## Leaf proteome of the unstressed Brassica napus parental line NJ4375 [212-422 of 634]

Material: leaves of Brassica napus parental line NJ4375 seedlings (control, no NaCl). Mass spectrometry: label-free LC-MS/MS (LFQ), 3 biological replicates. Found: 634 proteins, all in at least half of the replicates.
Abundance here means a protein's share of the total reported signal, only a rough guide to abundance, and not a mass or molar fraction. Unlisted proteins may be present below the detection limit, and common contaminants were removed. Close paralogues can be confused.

* A0A078HFK7 – L-ascorbate peroxidase S (EC 1.11.1.11) | 0.044%
* A0A078FVK7 – Valine--tRNA ligase 2 (EC 6.1.1.9) | 0.044%
* A0A078D4R9 – Glutathione S-transferase U6 | 0.044%
* A0A078HK35 – Peroxidase 32 (Atperox P32) (EC 1.11.1.7) | 0.044%
* Q8S4V9 – Glutathione peroxidase 7 | 0.043%
* P29102 – 3-isopropylmalate dehydrogenase, chloroplastic | 0.043%
* A0A078HJG5 – Fasciclin-like arabinogalactan protein 13 | 0.042%
* A0A078F0K7 – Oxygen-evolving enhancer protein 2-1 | 0.042%
* A0A078GBY1 – Glutathione S-transferase F9 | 0.041%
* A0A078HDW3 – At3g08590 protein | 0.041%
* A0A078DI11 – 26S proteasome regulatory subunit 8 homolog A | 0.04%
* A0A078EBD4 – 60S ribosomal protein L11-1 | 0.039%
* I7D138 – Diaminopimelate decarboxylase (DAPDC 2) (EC 4.1.1.20) | 0.039%
* A0A078JA44 – Peptidyl-prolyl cis-trans isomerase FKBP13(EC 5.2.1.8) | 0.038%, detected in 2 of 3
* A0A078GP33 – Chaperone protein ClpB3(ATP-dependent Clp protease ATP-binding subunit ClpB homolog 3) | 0.038%
* A0A078CIY2 – 60S acidic ribosomal protein family | 0.037%
* A0A078DVT2 – Chaperonin CPN60 | 0.037%
* A0A078EAC4 – Eukaryotic aspartyl protease family protein | 0.036%
* A0A078F7J0 – PsbP domain-containing protein 1 | 0.036%
* A0A078IB90 – Adenylate kinase 1 | 0.035%
* A0A078J8R8 – At3g47520 protein | 0.035%
* A0A078DER5 – Chlorophyll a-b binding protein CP26 | 0.035%, detected in 2 of 3
* A0A078J5J7 – Cathepsin B-like protease 3 (EC 3.4.22.-) | 0.035%
* A0A078H525 – Coproporphyrinogen-III oxidase 1 | 0.035%
* A0A078G325 – Rhodanese-like domain-containing protein 14 | 0.034%
* A0A078JZQ5 – Starch synthase 2 (AtSS2) (EC 2.4.1.21) | 0.033%
* A0A078FU03 – Peroxiredoxin-2B (EC 1.11.1.15) | 0.033%, detected in 2 of 3
* A0A078D139 – Peroxidase | 0.032%
* A0A078IA62 – Mediator of RNA polymerase II transcription subunit 37f (Heat shock 70 kDa protein 12) | 0.032%
* A0A078J0S8 – Probable cinnamyl alcohol dehydrogenase 9 (AtCAD9) (EC 1.1.1.195) | 0.032%
* A0A078GW61 – 1,2-dihydroxy-3-keto-5-methylthiopentene dioxygenase (EC 1.13.11.54) | 0.032%, detected in 2 of 3
* D1L8U3 – NAD(P)H-quinone oxidoreductase subunit I(EC 1.6.5.-) | 0.032%, detected in 2 of 3
* A0A078HQY4 – RNA binding Plectin/S10 domain-containing protein | 0.031%, detected in 2 of 3
* A0A078FQG6 – 50S ribosomal protein L29(CL29) | 0.031%
* A0A078E361 – 50S ribosomal protein L1 | 0.031%
* A0A078I700 – 2-oxoglutarate dehydrogenase, E1 component | 0.031%
* A0A078CUH9 – 40S ribosomal protein S14-2 | 0.03%
* A0A078CNZ6 – Probable alpha-mannosidase | 0.03%
* A0A078IG19 – Glyoxylate reductase 2 | 0.03%
* A0A078JAW3 – Polyadenylate-binding protein 2 | 0.03%
* A0A078DB31 – Protease Do-like 1 | 0.03%
* A0A078I6Z3 – 60S ribosomal protein L14-2 | 0.029%
* A0A078EXH0 – Cysteine proteinase RD21A | 0.029%
* A0A078H6F3 – BnaA10g12030D protein | 0.029%
* A0A078DN57 – Pyruvate, phosphate dikinase 1 | 0.029%, detected in 2 of 3
* A0A078GIL3 – 26S proteasome regulatory subunit 10B homolog A | 0.028%
* A0A078FAI5 – Calvin cycle protein CP12-3 | 0.028%
* A0A078IV21 – Wall-associated receptor kinase-like 5 (EC 2.7.11.-) | 0.027%
* A0A078J602 – Thylakoid soluble phosphoprotein | 0.027%
* A0A078FHB3 – NAD(P)-linked oxidoreductase superfamily protein | 0.027%, detected in 2 of 3
* A0A078C007 – Adenosine kinase 2 | 0.027%, detected in 2 of 3
* A0A078FRM0 – Mutated 3-ketoacyl-CoA thiolase | 0.027%
* A0A078I4Y4 – Tubulin alpha-3 chain | 0.027%
* A0A078IT30 – 40S ribosomal protein S7-2 | 0.026%
* A0A078C8R1 – Glutathione reductase | 0.026%
* A0A0F6MY86 – Magnesium-chelatase subunit ChlI-1(Mg-chelatase subunit I-1) (EC 6.6.1.1) | 0.026%, detected in 2 of 3
* A0A078DDY1 – 50S ribosomal protein L13 | 0.026%
* A0A078IK98 – Serine hydroxymethyltransferase 4 (EC 2.1.2.1) | 0.026%
* A0A078BXJ8 – Adenylosuccinate synthetase | 0.026%, detected in 2 of 3
* A0A078FKR0 – SQD1 | 0.025%
* A0A078D0U6 – 60S ribosomal protein L28-1 | 0.025%
* A0A078D3X6 – Protein THYLAKOID FORMATION 1, | 0.024%, detected in 2 of 3
* A0A078EB73 – Pectinesterase/pectinesterase inhibitor 3 | 0.024%
* A0A078ISB0 – Phosphoglycerate kinase 1(EC 2.7.2.3) | 0.023%, detected in 2 of 3
* A0A078JG29 – Glutathione S-transferase F3(EC 2.5.1.18) | 0.023%
* A0A078HI48 – Thioredoxin M1(AtTrxm1) | 0.023%
* A0A078EE37 – Thylakoid soluble phosphoprotein | 0.023%
* A0A078DH94 – Pectin acetylesterase 11 | 0.023%
* A0A078H7K4 – At1g49750 protein | 0.022%
* A0A078F3L6 – Glycosyl hydrolase family protein | 0.022%
* A0A078CU15 – 40S ribosomal protein S9-1 | 0.021%
* Q941Q2 – Anaerobic nitrite reductase HB2 | 0.021%
* A0A078JSD2 – Photosystem I subunit l | 0.02%
* A0A078JE23 – Chaperone protein ClpC2(EC 3.6.1.3) | 0.02%
* A0A078J904 – Cysteine proteinase RD21A (EC 3.4.22.-) | 0.02%
* A0A078GPG4 – CAP160 protein | 0.02%
* A0A078HHJ9 – Superoxide dismutase (EC 1.15.1.1) | 0.02%
* A0A078EZ90 – Hydroxypyruvate reductase | 0.02%, detected in 2 of 3
* A0A078FPF3 – Photosystem II 22 kDa protein(CP22) | 0.02%
* A0A078IAH0 – Obg-like ATPase 1 (Ribosome-binding ATPase YchF) | 0.019%
* A0A078FPW0 – Thylakoid lumenal 17.4 kDa protein(P17.4) | 0.019%
* A0A078GZG0 – Nascent polypeptide-associated complex (NAC), alpha subunit family protein | 0.019%
* A0A078I3N7 – Chlorophyll a-b binding protein CP29.2 | 0.019%
* Q85WB7 – Glutamate-1-semialdehyde 2,1-aminomutase, chloroplastic | 0.019%
* A0A078D0F0 – Peptide methionine sulfoxide reductase B2 | 0.019%
* A0A078CMG3 – D-3-phosphoglycerate dehydrogenase 1 | 0.018%
* A0A078EKN6 – Glutamine synthetase cytosolic isozyme 1-1 | 0.018%
* A0A078D9F0 – 30S ribosomal protein S9 | 0.018%
* A0A078JHY0 – PsbP-like protein 1 | 0.018%
* A0A078FHJ5 – Divinyl chlorophyllide a 8-vinyl-reductase(EC 1.3.1.75) | 0.018%
* A0A078IVS9 – Probable fructokinase-6(EC 2.7.1.4) | 0.018%
* A0A078HHK9 – Aldehyde dehydrogenase 6B2 | 0.018%
* A0A078DKB8 – Transketolase-1 | 0.018%
* A0A078J2V6 – Heat shock 70 kDa protein 10(Heat shock protein 70-10) | 0.018%
* Q93Y50 – Acetyl Co-enzyme a carboxylase biotin carboxylase subunit | 0.018%
* A0A078FXI3 – 60S ribosomal protein L7-3 | 0.017%, detected in 2 of 3
* A0A078EBE4 – Thylakoid lumenal protein TL20.3 | 0.017%
* A0A078H2Z2 – Thioredoxin H3 (AtTrxh3) (Thioredoxin 3) (AtTRX3) | 0.017%
* A0A078IUF6 – 4-hydroxy-3-methylbut-2-en-1-yl diphosphate synthase (EC 1.17.7.1) | 0.017%
* A0A078CIE5 – Chlorophyll a-b binding protein CP29.3 | 0.017%, detected in 2 of 3
* A0A078EUM1 – Proteasome subunit beta type-3-A (EC 3.4.25.1) | 0.017%
* A0A078IMU3 – Cysteine proteinase inhibitor 6 | 0.016%
* A0A078HU28 – Assimilatory sulfite reductase (ferredoxin) | 0.016%, detected in 2 of 3
* D1L8M4 – ATP synthase subunit b | 0.016%
* A0A078I806 – Probable ATP synthase 24 kDa subunit | 0.016%
* A0A078F2K8 – Photosystem II protein D1 (EC 1.10.3.9) | 0.016%
* A0A078GVZ3 – Tubulin alpha-6 chain | 0.016%, detected in 2 of 3
* A0A078H905 – Thiosulfate/3-mercaptopyruvate sulfurtransferase | 0.016%
* A0A0H4AKW3 – Gamma-aminobutyrate transaminase POP2 (EC 2.6.1.96) | 0.016%
* A0A078JKZ0 – Malate dehydrogenase 2 | 0.015%
* A0A078JFT9 – Glutathione S-transferase F6 (EC 2.5.1.18) | 0.015%
* A0A078E457 – ATP synthase subunit d | 0.015%
* A0A078GVC1 – Citrate synthase 4(EC 2.3.3.16) | 0.015%
* A0A078J0B8 – At5g37510 protein (NADH-ubiquinone dehydrogenase) | 0.015%
* A0A078IEQ7 – Glutamine synthetase | 0.015%, detected in 2 of 3
* A0A078I3I7 – Urease accessory protein G | 0.015%
* A0A078HH74 – Ferredoxin--nitrite reductase(NiR) (EC 1.7.7.1) | 0.014%
* A0A078D820 – 5-methyltetrahydropteroyltriglutamate--homocysteine methyltransferase 2 | 0.014%
* A0A078G020 – Elongation factor 1-alpha 2 (eEF-1A2) | 0.014%
* A0A078EEE0 – NAD(P)-binding Rossmann-fold superfamily protein | 0.014%
* A0A078H4F2 – Glycine cleavage system H protein 1 | 0.014%
* Q6YSJ8 – NADH dehydrogenase subunit 9 (Nad9) | 0.014%
* A0A078HSE9 – Succinyl-CoA synthetase (EC 6.2.1.5) | 0.014%
* A0A078FEH0 – Probable alpha-amylase 2 (EC 3.2.1.1) | 0.014%
* A0A078GDF5 – Protein LATE FLOWERING | 0.014%
* A0A078GLP5 – Obg-like ATPase 1 | 0.014%, detected in 2 of 3
* A0A078CTJ6 – Probable plastid-lipid-associated protein 10 | 0.014%
* Q96539 – 10 kDa chaperonin | 0.013%
* A0A078GMM8 – 40S ribosomal protein S10-1 | 0.013%
* A0A078HEZ5 – F17A17.37 protein | 0.013%, detected in 2 of 3
* Q93X62 – 3-oxoacyl-[acyl-carrier-protein] reductase 1, chloroplastic | 0.013%
* A0A078E340 – Peroxidase 12 Atperox P12 | 0.013%
* A0A078EB29 – Methylenetetrahydrofolate reductase | 0.013%
* A0A078HUW3 – RGG repeats nuclear RNA binding protein C | 0.013%
* A0A078F5D8 – 40S ribosomal protein S2-1 | 0.013%
* A0A078C4U0 – Ketol-acid reductoisomerase | 0.013%, detected in 2 of 3
* A0A078EB05 – Aconitate hydratase 3 | 0.012%
* A0A078GKX8 – 60S ribosomal protein L9-2 | 0.012%
* A0A078F185 – Serine--tRNA ligase | 0.012%
* A0A078DSM2 – Actin-8 | 0.012%
* A0A078F9Z9 – Pyrroline-5-carboxylate reductase (EC 1.5.1.2) | 0.012%
* A0A078JI07 – Phosphomethylethanolamine N-methyltransferase (EC 2.1.1.-) | 0.012%, detected in 2 of 3
* A0A078BTF3 – Lipoxygenase 2 | 0.012%
* A0A078I043 – Geranylgeranyl diphosphate reductase(EC 1.3.1.83) | 0.012%
* A0A078HUC7 – Glutamate--glyoxylate aminotransferase 1(EC 2.6.1.4) | 0.012%
* A0A078FKV1 – Purple acid phosphatase 4 (EC 3.1.3.2) | 0.012%
* A0A078I6V6 – Assimilatory sulfite reductase (ferredoxin)(AtSiR) (EC 1.8.7.1) | 0.012%
* A0A078HWQ9 – Delta-1-pyrroline-5-carboxylate synthase B (P5CS 2) | 0.012%
* A0A078GYP7 – Thioredoxin reductase 2 (EC 1.8.1.9) | 0.012%
* A0A078FED1 – ACT domain-containing protein | 0.012%
* A0A078DDS4 – Phosphoglycerate kinase 3 | 0.012%, detected in 2 of 3
* A0A078C139 – Soluble inorganic pyrophosphatase 6 | 0.012%
* A0A078JI52 – Plasma-membrane associated cation-binding protein 1 | 0.012%
* A0A078C716 – Putative uncharacterized protein | 0.011%
* A0A078FSD2 – RNA-binding (RRM/RBD/RNP motifs) family protein | 0.011%
* A0A078IX60 – Endoribonuclease L-PSP family protein | 0.011%
* A0A078JRE0 – Gamma carbonic anhydrase-like 2(AtCAL2) (GAMMA CAL2) | 0.011%, detected in 2 of 3
* A0A078ITJ0 – Eukaryotic translation initiation factor 3 subunit G (eIF3g) | 0.011%, detected in 2 of 3
* A0A078HKX7 – Glutathione S-transferase U17(EC 2.5.1.18) | 0.011%, detected in 2 of 3
* A0A078JK48 – Alpha-glucan water dikinase 1(EC 2.7.9.4) | 0.011%
* A0A078D5V6 – Peptidyl-prolyl cis-trans isomerase | 0.011%
* A0A078HJF4 – 60S acidic ribosomal protein P1-2 | 0.011%
* A0A078FGB7 – Acyl-CoA-binding domain-containing protein 6 | 0.011%
* A0A078ELP3 – Delta-1-pyrroline-5-carboxylate dehydrogenase 12A1 | 0.011%
* A0A141LKF3 – Lactoylglutathione lyase (EC 4.4.1.5) | 0.011%
* A0A078DTG9 – Glucose-1-phosphate adenylyltransferase large subunit 1 | 0.011%
* A0A078I2C5 – Aldehyde dehydrogenase family 2 member B4 | 0.01%
* A0A078FF90 – ATP-dependent zinc metalloprotease FTSH 2(AtFTSH2) (EC 3.4.24.-) (Protein VARIEGATED 2) | 0.01%
* A0A078H9K8 – Dihydrolipoyl dehydrogenase 2(ptLPD2) (EC 1.8.1.4) | 0.01%
* A0A078I8U9 – Soluble inorganic pyrophosphatase 2 (EC 3.6.1.1) | 0.01%
* A0A078FSF5 – Protoporphyrinogen/coproporphyrinogen III oxidase | 0.01%
* A0A078IDR1 – Uncharacterized protein At4g13200 | 0.01%, detected in 2 of 3
* A0A078FVI0 – Isocitrate dehydrogenase (EC 1.1.1.42) | 0.01%
* A0A078H9V9 – Pyruvate dehydrogenase E1 component subunit alpha-1 | 0.01%
* A0A078CTH6 – Omega-amidase | 0.01%
* A0A078G092 – Proline dehydrogenase | 0.0099%
* A0A078JMF8 – Acetylornithine aminotransferase (ACOAT) (EC 2.6.1.11) | 0.0099%
* A0A078EU92 – Chaperonin 60 subunit alpha 1 | 0.0099%
* A0A078E0Y2 – Delta-1-pyrroline-5-carboxylate synthase A | 0.0098%
* A0A078HZN2 – 3-isopropylmalate dehydratase small subunit 3 (EC 4.2.1.33) | 0.0098%
* A0A078HXH8 – Probable phosphoglucomutase 1(EC 5.4.2.2) | 0.0098%
* A0A078BSK3 – Adenine nucleotide alpha hydrolases-like superfamily protein | 0.0097%
* A0A078H5R4 – TATA binding protein associated factor 6b isoform 4 | 0.0097%
* A0A078FVF7 – Beta-glucosidase, GBA2 type family protein | 0.0096%
* A0A078IH32 – LL-diaminopimelate aminotransferase | 0.0095%
* A0A078D8J7 – Mitochondrial outer membrane protein porin 3 | 0.0093%
* A0A078HR70 – Glutamate decarboxylase 2 (GAD 2) (EC 4.1.1.15) | 0.0093%
* A0A078C6H5 – Isocitrate dehydrogenase | 0.0093%, detected in 2 of 3
* A0A078JA26 – Acid phosphatase-like protein | 0.0091%
* A0A078FER4 – BnaA09g40530D protein | 0.0091%
* A0A078EI59 – Delta-aminolevulinic acid dehydratase 1 | 0.009%
* A0A078FYK6 – (rape) hypothetical protein | 0.0089%, detected in 2 of 3
* A0A078GKV6 – Probable cysteine protease RD21B | 0.0088%
* A0A078FQL8 – 14-3-3-like protein GF14 omega | 0.0088%
* A0A078CMM3 – Monodehydroascorbate reductase 1 | 0.0088%
* P21241 – RuBisCO large subunit-binding protein subunit beta, chloroplastic | 0.0087%
* A0A078BVX4 – Lysine-ketoglutarate reductase/saccharopine dehydrogenase bifunctional enzyme | 0.0086%
* A0A078J017 – Adenine phosphoribosyl transferase 1 | 0.0086%
* A0A078GM99 – UDP-arabinopyranose mutase 2 (EC 5.4.99.30) | 0.0084%
* A0A078D737 – Plastid-lipid-associated protein 6 | 0.0083%
* A0A078HVT7 – Prohibitin-3(Atphb3) | 0.0083%
* A0A078ENN8 – Putative uncharacterized | 0.0083%
* A0A078C163 – Serine hydroxymethyltransferase 3 | 0.0082%
* A0A078J609 – 26S proteasome regulatory subunit 6B homolog | 0.0082%
* A0A078F857 – Pectin acetylesterase (EC 3.1.1.-) | 0.0081%
* A0A078K1N9 – Alkaline-phosphatase-like family protein | 0.0081%, detected in 2 of 3
* A0A078H2Z3 – Calreticulin-2 | 0.008%, detected in 2 of 3
* Q42625 – Glutamine synthetase cytosolic isozyme 1-1 (EC 6.3.1.2) | 0.008%
* A0A078DIX4 – V-type proton ATPase catalytic subunit A V-ATPase subunit A | 0.008%
* A0A078CDQ6 – Mitochondrial outer membrane protein porin 1 | 0.008%, detected in 2 of 3
* A0A078J1U3 – Succinate dehydrogenase [ubiquinone] flavoprotein subunit 1(EC 1.3.5.1) | 0.0079%